== Sec62 (Translocation protein SEC62), Rattus norvegicus ==

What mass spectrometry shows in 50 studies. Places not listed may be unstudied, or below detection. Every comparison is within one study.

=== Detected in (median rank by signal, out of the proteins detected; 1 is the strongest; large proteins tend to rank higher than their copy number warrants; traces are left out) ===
• R28 cells; #400 of 4200 (1 study)
• blood; #400 of 1400 (1 study)
• INS-1E cells; #1300 of 10000 (1 study)
• submandibular gland; #980 of 4700 (1 study)
• cultured neuronal cells; #1400 of 6300 (1 study)
• spermatocytes; #1200 of 4300 (1 study)
• spermatids; #1300 of 4200 (1 study)
• NR8383 cells; #1600 of 6000 (1 study)
• cardiomyocytes; #1400 of 4700 (2 studies, 1200 to 1700)
• bone marrow mesenchymal stromal cells; #2000 of 7300 (1 study)
• atrial cardiomyocytes; #1600 of 4400 (1 study)
• PC12 cells; #1500 of 3600 (1 study)
• biotube graft; #1000 of 1600 (1 study)
• heart; #2100 of 6400 (3 studies, 1500 to 3700)
• glomerulus; #2100 of 6200 (1 study)
• medial prefrontal cortex; #1900 of 4500 (1 study)
• prostate; #1800 of 3900 (1 study)
• liver; #1800 of 3700 (7 studies, 1000 to 2300)
• cardiac fibroblasts; #1600 of 2800 (1 study)
• kidney tubules; #2400 of 5900 (1 study)
• INS-1 cells; #2400 of 5000 (1 study)
• Sertoli cells; #2200 of 4400 (1 study)
• cardiomyocyte-neuron co-culture; #1700 of 2500 (1 study)
• spinal cord; #2900 of 6700 (2 studies, 2100 to 3700)
• primitive heart tube; #3000 of 7100 (1 study)
• heart left ventricle; #2200 of 3400 (1 study)
• hippocampus; #2800 of 5600 (5 studies, 1200 to 4000)
• cortical neurons; #2600 of 4700 (1 study)
• right atrium; #2900 of 5700 (1 study)
• kidney; #3300 of 7600 (2 studies, 2700 to 3900)
• heart primordium; #3300 of 7200 (1 study)
• neurointermediate lobe of pituitary; #3400 of 7400 (2 studies, 2600 to 4300)
• left ventricle; #3000 of 5400 (1 study)
• testis; #2700 of 4400 (2 studies, 1500 to 3900)
• left atrium; #3100 of 5600 (1 study)
• trigeminal ganglion; #3000 of 4800 (1 study)
• cerebellum molecular layer; #3200 of 5100 (1 study)
• cerebellar white matter; #3200 of 4900 (1 study)
• nucleus accumbens; #3500 of 5900 (2 studies, 3200 to 3800)
• right ventricle; #3600 of 5300 (1 study)
• frontal cortex; #4400 of 6700 (1 study)

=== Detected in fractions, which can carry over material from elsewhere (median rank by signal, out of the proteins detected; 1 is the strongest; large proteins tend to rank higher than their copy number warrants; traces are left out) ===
• L6 myoblasts, membranes; #180 of 6200 (1 study)
• INS-1E cells, membranes; #600 of 9300 (1 study)
• INS-1E cells, nucleus; #2700 of 9300 (1 study)

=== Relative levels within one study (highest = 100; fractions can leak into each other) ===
• angiotumoroids 100, tumor cell spheroids 72, microvascular fragment spheroids 45
• fractions of INS-1E cells: membranes 100, whole 37, nucleus 14, cytoplasm 3

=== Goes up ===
• angiotumoroid (tumor cells plus microvascular fragments) vs microvascular fragment spheroid, in angiotumoroids of primary rat breast tumor cells co-cultured with adipose-derived microvascular fragments in low-attachment culture vs spheroids of rat adipose-derived microvascular fragments grown in low-attachment culture: 2.2x (n=4)
• bile acid diet (1% w/w, 10 days) vs control diet, in colonic epithelial cells isolated from male Wistar Munich rats: 1.3x (n=5)

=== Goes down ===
• 3 days of differentiation vs undifferentiated myoblasts, in membrane-enriched fraction of rat L6 myoblast cell line differentiated into myotubes: 1.8x (n=3)
• 7-day myotubes vs undifferentiated myoblasts, in membrane-enriched fraction of rat L6 myoblast cell line differentiated into myotubes: 2.2x (n=3)

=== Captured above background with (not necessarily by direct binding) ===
• UV crosslinking vs no UV, after pacSph labelling, in streptavidin pull-downs of pacSph-labelled sphingolipid-protein complexes from Sgpl1-knockout rat Ins1E cells: 3.7x (n=4, technical repeats)

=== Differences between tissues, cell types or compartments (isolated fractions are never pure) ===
• cardiac fibroblasts vs cardiomyocytes, in Rattus norvegicus: 1.7x higher (n=3)
• cytoplasm vs total lysate, in Rattus norvegicus INS-1E cells: 16x lower (n=3)
• membrane fraction vs total lysate, in Rattus norvegicus INS-1E cells: 2.1x higher (n=3)
• nucleus vs total lysate, in Rattus norvegicus INS-1E cells: 2.8x lower (n=3)
• kidney vs liver, in Rattus norvegicus: 2x lower (n=3)
• right atrium vs right ventricle, in heart tissue of rats: 2.1x higher (n=3)